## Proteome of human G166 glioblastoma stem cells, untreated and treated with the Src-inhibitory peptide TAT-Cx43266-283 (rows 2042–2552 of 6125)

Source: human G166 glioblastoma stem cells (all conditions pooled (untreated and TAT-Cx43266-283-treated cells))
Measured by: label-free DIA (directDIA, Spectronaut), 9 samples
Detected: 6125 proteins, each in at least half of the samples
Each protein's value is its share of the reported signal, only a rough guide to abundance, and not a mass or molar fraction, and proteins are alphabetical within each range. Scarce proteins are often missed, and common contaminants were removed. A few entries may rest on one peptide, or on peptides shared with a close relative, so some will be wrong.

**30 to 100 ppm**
AAMDC (Mth938 domain-containing protein); AAMP (Angio-associated migratory cell protein); AARSD1 (Alanyl-tRNA editing protein Aarsd1); ABCD1 (ATP-binding cassette sub-family D member 1); ABHD14B (Putative protein-lysine deacylase ABHD14B); ACADS (Short-chain specific acyl-CoA dehydrogenase, mitochondrial); ACADSB (Short/branched chain specific acyl-CoA dehydrogenase, mitochondrial); ACBD3 (Golgi resident protein GCP60).
ACOT13 (Acyl-coenzyme A thioesterase 13); ACSF2 (Medium-chain acyl-CoA ligase ACSF2, mitochondrial); ACSS3 (Acyl-CoA synthetase short-chain family member 3, mitochondrial); ACTA1 (Actin, alpha skeletal muscle); ADD2 (Beta-adducin); ADNP (Activity-dependent neuroprotector homeobox protein); AFG2B (ATPase family gene 2 protein homolog B); AGPAT1 (1-acyl-sn-glycerol-3-phosphate acyltransferase alpha).
AHNAK2 (Protein AHNAK2); AIMP1 (Aminoacyl tRNA synthase complex-interacting multifunctional protein 1); AKAP12 (A-kinase anchor protein 12); AKT1S1 (Proline-rich AKT1 substrate 1); ALDH2 (Aldehyde dehydrogenase, mitochondrial); ALG10/ALG10B (Dol-P-Glc:Glc(2)Man(9)GlcNAc(2)-PP-Dol alpha-1,2-glucosyltransferase); ALG5 (Dolichyl-phosphate beta-glucosyltransferase); ANAPC7 (Anaphase-promoting complex subunit 7).
ANKMY2 (Ankyrin repeat and MYND domain-containing protein 2); ANXA3 (Annexin A3); ANXA6 (Annexin A6); AP1S1 (AP-1 complex subunit sigma-1A); APIP (Methylthioribulose-1-phosphate dehydratase); APMAP (Adipocyte plasma membrane-associated protein); APOBEC3C (DNA dC->dU-editing enzyme APOBEC-3C); APOO (MICOS complex subunit MIC26).
APOOL (MICOS complex subunit MIC27); APRT (Adenine phosphoribosyltransferase); ARAF (Serine/threonine-protein kinase A-Raf); ARFIP1 (Arfaptin-1); ARHGEF1 (Rho guanine nucleotide exchange factor 1); ARL5B/ARL5A (ADP-ribosylation factor-like protein 5B); ARL6IP6 (ADP-ribosylation factor-like protein 6-interacting protein 6); ARMCX1 (Armadillo repeat-containing X-linked protein 1).
ARPIN (Arpin); ARRB2 (Beta-arrestin-2); ASB2 (Ankyrin repeat and SOCS box protein 2); ASCC3 (Activating signal cointegrator 1 complex subunit 3); ASF1B (Histone chaperone ASF1B); ATL1 (Atlastin-1); ATP1A2 (Sodium/potassium-transporting ATPase subunit alpha-2); ATP5F1C (ATP synthase F(1) complex subunit gamma, mitochondrial).
ATP6V1C1 (V-type proton ATPase subunit C 1); ATXN2L (Ataxin-2-like protein); B2M (Beta-2-microglobulin); B3GAT3 (Galactosylgalactosylxylosylprotein 3-beta-glucuronosyltransferase 3); B4GAT1 (Beta-1,4-glucuronyltransferase 1); BAD (Bcl2-associated agonist of cell death); BCAS2 (Pre-mRNA-splicing factor SPF27); BCL2L1 (Bcl-2-like protein 1).
BET1 (BET1 homolog); BICD2 (Protein bicaudal D homolog 2); BIRC6 (Dual E2 ubiquitin-conjugating enzyme/E3 ubiquitin-protein ligase BIRC6); BLOC1S3 (Biogenesis of lysosome-related organelles complex 1 subunit 3); BLOC1S4 (Biogenesis of lysosome-related organelles complex 1 subunit 4); BPHL (Serine hydrolase BPHL); BRD2 (Bromodomain-containing protein 2); BTAF1 (TATA-binding protein-associated factor 172).
C19orf25 (UPF0449 protein C19orf25); C1orf122 (Uncharacterized protein C1orf122); CA8 (Carbonic anhydrase-related protein); CAMK1 (Calcium/calmodulin-dependent protein kinase type 1); CAPS (Calcyphosin); CARS1 (Cysteine--tRNA ligase, cytoplasmic); CBS (Cystathionine beta-synthase); CC2D1B (Coiled-coil and C2 domain-containing protein 1B).
CCAR2 (Cell cycle and apoptosis regulator protein 2); CCT8 (T-complex protein 1 subunit theta); CD58 (Lymphocyte function-associated antigen 3); CDC16 (Cell division cycle protein 16 homolog); CDC34 (Ubiquitin-conjugating enzyme E2 R1); CDK6 (Cyclin-dependent kinase 6); CDK7 (Cyclin-dependent kinase 7); CDKAL1 (Threonylcarbamoyladenosine tRNA methylthiotransferase).
CEND1 (Cell cycle exit and neuronal differentiation protein 1); CGNL1 (Cingulin-like protein 1); CHAMP1 (Chromosome alignment-maintaining phosphoprotein 1); CHD1 (Chromodomain-helicase-DNA-binding protein 1); CHMP6 (Charged multivesicular body protein 6); CHRAC1 (Chromatin accessibility complex protein 1); CIAPIN1 (Anamorsin); CIC (Protein capicua homolog).
CLPTM1L (Lipid scramblase CLPTM1L); CMTR1 (Cap-specific mRNA (nucleoside-2'-O-)-methyltransferase 1); CNOT1 (CCR4-NOT transcription complex subunit 1); CNPY3 (Protein canopy homolog 3); COA7 (Cytochrome c oxidase assembly factor 7); COIL (Coilin); COL6A1 (Collagen alpha-1(VI) chain); COMMD8 (COMM domain-containing protein 8).
CRELD2 (Protein disulfide isomerase CRELD2); CRYL1 (Lambda-crystallin homolog); CST3 (Cystatin-C); CTNNBIP1 (Beta-catenin-interacting protein 1); CTR9 (RNA polymerase-associated protein CTR9 homolog); CUL2 (Cullin-2); CUL5 (Cullin-5); CUSTOS (Protein CUSTOS).
CYSTM1 (Cysteine-rich and transmembrane domain-containing protein 1); CYTH3/CYTH1/CYTH2 (Cytohesin-3); DAPK3 (Death-associated protein kinase 3); DCTN6 (Dynactin subunit 6); DCUN1D1 (DCN1-like protein 1); DDX18 (ATP-dependent RNA helicase DDX18); DDX27 (Probable ATP-dependent RNA helicase DDX27); DDX28 (Probable ATP-dependent RNA helicase DDX28).
DDX39A (ATP-dependent RNA helicase DDX39A); DDX3X (ATP-dependent RNA helicase DDX3X); DDX42 (ATP-dependent RNA helicase DDX42); DDX50 (ATP-dependent RNA helicase DDX50); DDX60 (Probable ATP-dependent RNA helicase DDX60); DENND10P1/DENND10 (Putative DENN domain-containing protein 10 B); DERL1 (Derlin-1); DHRS7 (Dehydrogenase/reductase SDR family member 7).
DIABLO (Diablo IAP-binding mitochondrial protein); DIDO1 (Death-inducer obliterator 1); DIP2B (Disco-interacting protein 2 homolog B); DNAH17 (Dynein axonemal heavy chain 17); DNAJC11 (DnaJ homolog subfamily C member 11); DNAJC13 (DnaJ homolog subfamily C member 13); DNAJC7 (DnaJ homolog subfamily C member 7); DNPEP (Aspartyl aminopeptidase).
DNPH1 (5-hydroxymethyl-dUMP N-hydrolase); DOCK7 (Dedicator of cytokinesis protein 7); DOHH (Deoxyhypusine hydroxylase); DYNLRB1 (Dynein light chain roadblock-type 1); EBNA1BP2 (Probable rRNA-processing protein EBP2); ECHDC1 (Ethylmalonyl-CoA decarboxylase); ECM1 (Extracellular matrix protein 1); EIF2AK4 (eIF-2-alpha kinase GCN2).
EIF4E (Eukaryotic translation initiation factor 4E); EIPR1 (EARP and GARP complex-interacting protein 1); EMC3 (ER membrane protein complex subunit 3); EMC4 (ER membrane protein complex subunit 4); EML1 (Echinoderm microtubule-associated protein-like 1); EML4 (Echinoderm microtubule-associated protein-like 4); ENO2 (Gamma-enolase); ENY2 (Transcription and mRNA export factor ENY2).
EPB41L2 (Band 4.1-like protein 2); EPM2AIP1 (EPM2A-interacting protein 1); EPS8L2 (Epidermal growth factor receptor kinase substrate 8-like protein 2); ERGIC2 (Endoplasmic reticulum-Golgi intermediate compartment protein 2); ERGIC3 (Endoplasmic reticulum-Golgi intermediate compartment protein 3); ERI3 (ERI1 exoribonuclease 3); ERLIN1 (Erlin-1); EXOC1 (Exocyst complex component 1).
EXOC2 (Exocyst complex component 2); EXOC6 (Exocyst complex component 6); FAM118B (Protein FAM118B); FBXO7 (F-box only protein 7); FHIT (Bis(5'-adenosyl)-triphosphatase); FHL3 (Four and a half LIM domains protein 3); FIP1L1 (Pre-mRNA 3'-end-processing factor FIP1); FKBP11 (Peptidyl-prolyl cis-trans isomerase FKBP11).
FN3KRP (Ketosamine-3-kinase); FRG1 (Protein FRG1); FTO (Alpha-ketoglutarate-dependent dioxygenase FTO); GABPA (GA-binding protein alpha chain); GALE (UDP-glucose 4-epimerase); GALM (Galactose mutarotase); GALNT7 (N-acetylgalactosaminyltransferase 7); GATAD2A (Transcriptional repressor p66-alpha).
GCFC2 (Intron Large complex component GCFC2); GFUS (GDP-L-fucose synthase); GLS (Glutaminase kidney isoform, mitochondrial); GNAQ (Guanine nucleotide-binding protein G(q) subunit alpha); GOLGA4 (Golgin subfamily A member 4); GOLIM4 (Golgi integral membrane protein 4); GPAT4 (Glycerol-3-phosphate acyltransferase 4); GPHN (Gephyrin).
GPR155 (Lysosomal cholesterol signaling protein); GPX7 (Glutathione peroxidase 7); GSR (Glutathione reductase, mitochondrial); GTF2A1 (Transcription initiation factor IIA subunit 1); GTF2B (Transcription initiation factor IIB); GTF2E1 (General transcription factor IIE subunit 1); GTF2H2/GTF2H2C (General transcription factor IIH subunit 2); GTF3C4 (General transcription factor 3C polypeptide 4).
GYG1 (Glycogenin-1); H3-3A (Histone H3.3); HDAC9 (Histone deacetylase 9); HECTD1 (E3 ubiquitin-protein ligase HECTD1); HINT3 (Adenosine 5'-monophosphoramidase HINT3); HLA-A (HLA class I histocompatibility antigen, A alpha chain); HLA-B (HLA class I histocompatibility antigen, B alpha chain); HPF1 (Histone PARylation factor 1).
HS1BP3 (HCLS1-binding protein 3); IDH2 (Isocitrate dehydrogenase [NADP], mitochondrial); IFIT1 (Antiviral innate immune response effector IFIT1); IFIT2 (Interferon-induced protein with tetratricopeptide repeats 2); IFITM1 (Interferon-induced transmembrane protein 1); IL18 (Interleukin-18); ILKAP (Integrin-linked kinase-associated serine/threonine phosphatase 2C); IMP4 (U3 small nucleolar ribonucleoprotein protein IMP4).
IPO8 (Importin-8); IRF2BP1 (Interferon regulatory factor 2-binding protein 1); IRS2 (Insulin receptor substrate 2); ISCU (Iron-sulfur cluster assembly enzyme ISCU); ISOC2 (Isochorismatase domain-containing protein 2); ISY1 (Pre-mRNA-splicing factor ISY1 homolog); ISYNA1 (Inositol-3-phosphate synthase 1); ITGA5 (Integrin alpha-5).
ITGB8 (Integrin beta-8); JMJD6 (Bifunctional arginine demethylase and lysyl-hydroxylase JMJD6); KARS1 (Lysine--tRNA ligase); KDSR (3-ketodihydrosphingosine reductase); KGD4 (Alpha-ketoglutarate dehydrogenase component 4); KIAA2013 (Uncharacterized protein KIAA2013); KIF1A (Kinesin-like protein KIF1A); LAMA5 (Laminin subunit alpha-5).
LAMTOR2 (Ragulator complex protein LAMTOR2); LEMD3 (Inner nuclear membrane protein Man1); LEO1 (RNA polymerase-associated protein LEO1); LETMD1 (LETM1 domain-containing protein 1); LGALS8 (Galectin-8); LIN7A (Protein lin-7 homolog A); LLGL1 (Lethal(2) giant larvae protein homolog 1); LMF2 (Lipase maturation factor 2).
LPP (Lipoma-preferred partner); LRATD2 (Protein LRATD2); LRRC1 (Leucine-rich repeat-containing protein 1); LRRC8A (Volume-regulated anion channel subunit LRRC8A); LSG1 (Large subunit GTPase 1 homolog); LUZP1 (Leucine zipper protein 1); LYRM7 (Complex III assembly factor LYRM7); LYSMD2 (LysM and putative peptidoglycan-binding domain-containing protein 2).
MACROD1 (ADP-ribose glycohydrolase MACROD1); MAD1L1 (Mitotic spindle assembly checkpoint protein MAD1); MAP1S (Microtubule-associated protein 1S); MCAM (Cell surface glycoprotein MUC18); MCRIP1 (Mapk-regulated corepressor-interacting protein 1); MCUR1 (Mitochondrial calcium uniporter regulator 1); MDP1 (Magnesium-dependent phosphatase 1); MEA1 (Male-enhanced antigen 1).
MEPCE (7SK snRNA methylphosphate capping enzyme); METTL3 (N(6)-adenosine-methyltransferase catalytic subunit METTL3); MFN2 (Mitofusin-2); MFSD1 (Lysosomal dipeptide transporter MFSD1); MGAT2 (Alpha-1,6-mannosyl-glycoprotein 2-beta-N-acetylglucosaminyltransferase); MGAT5 (Alpha-1,6-mannosylglycoprotein 6-beta-N-acetylglucosaminyltransferase A); MICOS13 (MICOS complex subunit MIC13); MIX23 (Protein MIX23).
MMAB (Corrinoid adenosyltransferase MMAB); MOB2 (MOB kinase activator 2); MORF4L2 (Mortality factor 4-like protein 2); MRPL10 (Large ribosomal subunit protein uL10m); MRPL14 (Large ribosomal subunit protein uL14m); MRPL39 (Large ribosomal subunit protein mL39); MRPL44 (Large ribosomal subunit protein mL44); MRPL46 (Large ribosomal subunit protein mL46).
MRPL48 (Large ribosomal subunit protein mL48); MRPL9 (Large ribosomal subunit protein bL9m); MRPS26 (Small ribosomal subunit protein mS26); MRPS31 (Small ribosomal subunit protein mS31); MRPS33 (Small ribosomal subunit protein mS33); MSRA (Mitochondrial peptide methionine sulfoxide reductase); MT-ND3 (NADH-ubiquinone oxidoreductase chain 3); MTA1 (Metastasis-associated protein MTA1).
MTCH1 (Mitochondrial carrier homolog 1); MTMR1 (Phosphatidylinositol-3-phosphate phosphatase MTMR1); MTX2 (Metaxin-2); MVB12A (Multivesicular body subunit 12A); MYADM (Myeloid-associated differentiation marker); MYO5A (Unconventional myosin-Va); NAA20 (N-alpha-acetyltransferase 20); NAGLU (Alpha-N-acetylglucosaminidase).
NAT14 (Probable N-acetyltransferase 14); NDE1 (Nuclear distribution protein nudE homolog 1); NDUFB5 (NADH dehydrogenase [ubiquinone] 1 beta subcomplex subunit 5, mitochondrial); NDUFB9 (NADH dehydrogenase [ubiquinone] 1 beta subcomplex subunit 9); NDUFS1 (NADH-ubiquinone oxidoreductase 75 kDa subunit, mitochondrial); NDUFS8 (NADH dehydrogenase [ubiquinone] iron-sulfur protein 8, mitochondrial); NELFB (Negative elongation factor B); NELFE (Negative elongation factor E).
NEMF (Ribosome quality control complex subunit NEMF); NHLRC2 (NHL repeat-containing protein 2); NKRF (NF-kappa-B-repressing factor); NME7 (Nucleoside diphosphate kinase homolog 7); NMI (N-myc-interactor); NOL6 (Nucleolar protein 6); NOSIP (Nitric oxide synthase-interacting protein); NPM3 (Nucleoplasmin-3).
NRCAM (Neuronal cell adhesion molecule); NRP2 (Neuropilin-2); NSUN2 (RNA cytosine C(5)-methyltransferase NSUN2); NTMT1 (N-terminal Xaa-Pro-Lys N-methyltransferase 1); NUCB1 (Nucleobindin-1); NUDT1 (Oxidized purine nucleoside triphosphate hydrolase); NUDT16L1 (Tudor-interacting repair regulator protein); NUP43 (Nucleoporin Nup43).
NUP58 (Nucleoporin p58/p45); NXF1 (Nuclear RNA export factor 1); OAS1 (2'-5'-oligoadenylate synthase 1); OAS2 (2'-5'-oligoadenylate synthase 2); OGT (UDP-N-acetylglucosamine--peptide N-acetylglucosaminyltransferase 110 kDa subunit); ORMDL2/ORMDL1 (ORM1-like protein 2); OSBP (Oxysterol-binding protein 1); OSBPL11 (Oxysterol-binding protein-related protein 11).
OSBPL8 (Oxysterol-binding protein-related protein 8); OSTF1 (Osteoclast-stimulating factor 1); OXA1L (Mitochondrial inner membrane protein OXA1L); P3H1 (Prolyl 3-hydroxylase 1); PAF1 (RNA polymerase II-associated factor 1 homolog); PARVA (Alpha-parvin); PCBD1 (Pterin-4-alpha-carbinolamine dehydratase); PDHB (Pyruvate dehydrogenase E1 component subunit beta, mitochondrial).
PDS5B (Sister chromatid cohesion protein PDS5 homolog B); PEF1 (Peflin); PELO (Protein pelota homolog); PEX14 (Peroxisomal membrane protein PEX14); PEX3 (Peroxisomal biogenesis factor 3); PGAM5 (Serine/threonine-protein phosphatase PGAM5, mitochondrial); PHAX (Phosphorylated adapter RNA export protein); PIGS (GPI-anchor transamidase component PIGS).
PIH1D1 (PIH1 domain-containing protein 1); PIK3R4 (Phosphoinositide 3-kinase regulatory subunit 4); PKHD1L1 (Fibrocystin-L); PLA2G4A (Cytosolic phospholipase A2); PNKD (Probable thioesterase PNKD); PNPLA6 (Patatin-like phospholipase domain-containing protein 6); POGLUT1 (Protein O-glucosyltransferase 1); POGZ (Pogo transposable element with ZNF domain).
POLR1C (DNA-directed RNA polymerases I and III subunit RPAC1); POLR1F (DNA-directed RNA polymerase I subunit RPA43); POLR2L (DNA-directed RNA polymerases I, II, and III subunit RPABC5); POLRMT (DNA-directed RNA polymerase, mitochondrial); PPIG (Peptidyl-prolyl cis-trans isomerase G); PPIL4 (Peptidyl-prolyl cis-trans isomerase-like 4); PPM1A (Protein phosphatase 1A); PPP2R5E (Serine/threonine-protein phosphatase 2A 56 kDa regulatory subunit epsilon isoform).
PRKCA (Protein kinase C alpha type); PRKCI (Protein kinase C iota type); PRMT1 (Protein arginine N-methyltransferase 1); PRP4K (Serine/threonine-protein kinase PRP4 homolog); PRPS1 (Ribose-phosphate pyrophosphokinase 1); PSMA8 (Proteasome subunit alpha-type 8); PSMC4 (26S proteasome regulatory subunit 6B); PSME3IP1 (PSME3-interacting protein).
PSME4 (Proteasome activator complex subunit 4); PTCD3 (Small ribosomal subunit protein mS39); PTDSS2 (Phosphatidylserine synthase 2); PTGR2 (Prostaglandin reductase 2); PTGR3 (Prostaglandin reductase 3); PUS1 (Pseudouridylate synthase 1 homolog); PUS7 (Pseudouridylate synthase 7 homolog); PWP2 (Periodic tryptophan protein 2 homolog).
QTRT1 (Queuine tRNA-ribosyltransferase catalytic subunit 1); QTRT2 (Queuine tRNA-ribosyltransferase accessory subunit 2); RAB5A (Ras-related protein Rab-5A); RAB5B (Ras-related protein Rab-5B); RAB6C (Ras-related protein Rab-6C); RAB8A (Ras-related protein Rab-8A); RABGAP1 (Rab GTPase-activating protein 1); RACGAP1 (Rac GTPase-activating protein 1).
RAF1 (RAF proto-oncogene serine/threonine-protein kinase); RANBP9 (Ran-binding protein 9); RASA1 (Ras GTPase-activating protein 1); RAVER1 (Ribonucleoprotein PTB-binding 1); RBM15 (RNA-binding protein 15); RBM42 (RNA-binding protein 42); RBMX2 (RNA-binding motif protein, X-linked 2); RBP7 (Retinoid-binding protein 7).
REXO2 (Oligoribonuclease, mitochondrial); RNASEH2A (Ribonuclease H2 subunit A); RNASEH2C (Ribonuclease H2 subunit C); RNMT (mRNA cap guanine-N(7) methyltransferase); RNPS1 (RNA-binding protein with serine-rich domain 1); ROCK1 (Rho-associated protein kinase 1); RPE (Ribulose-phosphate 3-epimerase); RRP15 (RRP15-like protein).
RRP8 (Ribosomal RNA-processing protein 8); RTN4IP1 (NAD(P)H oxidoreductase RTN4IP1, mitochondrial); SAAL1 (Protein SAAL1); SAE1 (SUMO-activating enzyme subunit 1); SAP30BP (SAP30-binding protein); SCRN2 (Secernin-2); SCYL1 (N-terminal kinase-like protein); SDHA (Succinate dehydrogenase [ubiquinone] flavoprotein subunit, mitochondrial).
SDSL (Serine dehydratase-like); SEC24B (Protein transport protein Sec24B); SEPTIN8 (Septin-8); SERINC1 (Serine incorporator 1); SERPINB7 (Serpin B7); SF1 (Splicing factor 1); SF3B5 (Splicing factor 3B subunit 5); SH3BGRL2 (SH3 domain-binding glutamic acid-rich-like protein 2).
SIL1 (Nucleotide exchange factor SIL1); SLC25A12 (Electrogenic aspartate/glutamate antiporter SLC25A12, mitochondrial); SLC25A40 (Mitochondrial glutathione transporter SLC25A40); SLC27A3 (Long-chain fatty acid transport protein 3); SLC27A4 (Long-chain fatty acid transport protein 4); SLC7A11 (Cystine/glutamate transporter); SLFN5 (Schlafen family member 5); SLX9 (Ribosome biogenesis protein SLX9 homolog).
SMAD2 (Mothers against decapentaplegic homolog 2); SMAD4 (Mothers against decapentaplegic homolog 4); SMG8 (Nonsense-mediated mRNA decay factor SMG8); SMPD1 (Sphingomyelin phosphodiesterase); SMYD3 (Histone-lysine N-methyltransferase SMYD3); SNX6 (Sorting nexin-6); SOX3 (Transcription factor SOX-3); SPIN1 (Spindlin-1).
SPRY4 (Protein sprouty homolog 4); SPRYD4 (SPRY domain-containing protein 4); SPTLC1 (Serine palmitoyltransferase 1); SRC (Proto-oncogene tyrosine-protein kinase Src); SRGAP2 (SLIT-ROBO Rho GTPase-activating protein 2); STBD1 (Starch-binding domain-containing protein 1); STK39 (STE20/SPS1-related proline-alanine-rich protein kinase); STOML2 (Stomatin-like protein 2, mitochondrial).
STRBP (Spermatid perinuclear RNA-binding protein); STRN (Striatin); STRN3 (Striatin-3); SUCLG2 (Succinate--CoA ligase [GDP-forming] subunit beta, mitochondrial); SUMO1 (Small ubiquitin-related modifier 1); SUN2 (SUN domain-containing protein 2); SUPT6H (Transcription elongation factor SPT6); SUPV3L1 (ATP-dependent RNA helicase SUPV3L1, mitochondrial).
SURF1 (Surfeit locus protein 1); SYMPK (Symplekin); SYNE2 (Nesprin-2); SYNJ2 (Synaptojanin-2); SYNJ2BP (Synaptojanin-2-binding protein); TAB1 (TGF-beta-activated kinase 1 and MAP3K7-binding protein 1); TACC3 (Transforming acidic coiled-coil-containing protein 3); TATDN1 (Deoxyribonuclease TATDN1).
TBCC (Tubulin-specific chaperone C); TBL3 (Transducin beta-like protein 3); TBRG4 (FAST kinase domain-containing protein 4); TCF25 (Ribosome quality control complex subunit TCF25); TERF2IP (Telomeric repeat-binding factor 2-interacting protein 1); THOC3 (THO complex subunit 3); THTPA (Thiamine-triphosphatase); THUMPD1 (THUMP domain-containing protein 1).
TIMM10 (Mitochondrial import inner membrane translocase subunit Tim10); TIMM22 (Mitochondrial import inner membrane translocase subunit Tim22); TIMM29 (Mitochondrial import inner membrane translocase subunit Tim29); TK1 (Thymidine kinase, cytosolic); TLE1 (Transducin-like enhancer protein 1); TM9SF1 (Transmembrane 9 superfamily member 1); TMA16 (Translation machinery-associated protein 16); TMEM106B (Transmembrane protein 106B).
TMEM115 (Transmembrane protein 115); TMEM147 (BOS complex subunit TMEM147); TMEM192 (Transmembrane protein 192); TMEM97 (Sigma intracellular receptor 2); TMTC3 (Protein O-mannosyl-transferase TMTC3); TOMM20 (Mitochondrial import receptor subunit TOM20 homolog); TOR1B (Torsin-1B); TP53I3 (Quinone oxidoreductase PIG3).
TP53RK (EKC/KEOPS complex subunit TP53RK); TPD52L2 (Tumor protein D54); TPM1 (Tropomyosin alpha-1 chain); TPX2 (Targeting protein for Xklp2); TRAPPC5 (Trafficking protein particle complex subunit 5); TRIM16 (Tripartite motif-containing protein 16); TRIM22 (E3 ubiquitin-protein ligase TRIM22); TRIM47 (E3 ubiquitin-protein ligase TRIM47).
TRMT1 (tRNA (guanine(26)-N(2))-dimethyltransferase); TRMT61A (tRNA (adenine(58)-N(1))-methyltransferase catalytic subunit TRMT61A); TRNT1 (CCA tRNA nucleotidyltransferase 1, mitochondrial); TSEN34 (tRNA-splicing endonuclease subunit Sen34); TSPYL1 (Testis-specific Y-encoded-like protein 1); TTC38 (Tetratricopeptide repeat protein 38); TTC4 (Tetratricopeptide repeat protein 4); TTC9C (Tetratricopeptide repeat protein 9C).
TTI1 (TELO2-interacting protein 1 homolog); TUBG1 (Tubulin gamma-1 chain); TXLNG (Gamma-taxilin); TXNDC9 (Thioredoxin domain-containing protein 9); TXNRD1 (Thioredoxin reductase 1, cytoplasmic); TXNRD2 (Thioredoxin reductase 2, mitochondrial); U2SURP (U2 snRNP-associated SURP motif-containing protein); UBA5 (Ubiquitin-like modifier-activating enzyme 5).
UBA6 (Ubiquitin-like modifier-activating enzyme 6); UBE2B (Ubiquitin-conjugating enzyme E2 B); UBE2D2 (Ubiquitin-conjugating enzyme E2 D2); UBE2S (Ubiquitin-conjugating enzyme E2 S); UBE3C (Ubiquitin-protein ligase E3C); UBE4B (Ubiquitin conjugation factor E4 B); UBL5 (Ubiquitin-like protein 5); UHRF1 (E3 ubiquitin-protein ligase UHRF1).
USP15 (Ubiquitin carboxyl-terminal hydrolase 15); UTP18 (U3 small nucleolar RNA-associated protein 18 homolog); VAPB (Vesicle-associated membrane protein-associated protein B/C); VDAC3 (Non-selective voltage-gated ion channel VDAC3); VPS25 (Vacuolar protein-sorting-associated protein 25); VPS28 (Vacuolar protein sorting-associated protein 28 homolog); VPS35L (VPS35 endosomal protein-sorting factor-like); VPS4B (Vacuolar protein sorting-associated protein 4B).
VPS51 (Vacuolar protein sorting-associated protein 51 homolog); VSNL1 (Visinin-like protein 1); WDR12 (Ribosome biogenesis protein WDR12); WDR26 (WD repeat-containing protein 26); WDR3 (WD repeat-containing protein 3); WDR77 (Methylosome protein WDR77); WIPI2 (WD repeat domain phosphoinositide-interacting protein 2); XRN1 (5'-3' exoribonuclease 1).
YES1 (Tyrosine-protein kinase Yes); YRDC (Threonylcarbamoyl-AMP synthase); ZC3H18 (Zinc finger CCCH domain-containing protein 18); ZFAND5 (AN1-type zinc finger protein 5); ZFR (Zinc finger RNA-binding protein); ZKSCAN1 (Zinc finger protein with KRAB and SCAN domains 1); ZNRF2 (E3 ubiquitin-protein ligase ZNRF2).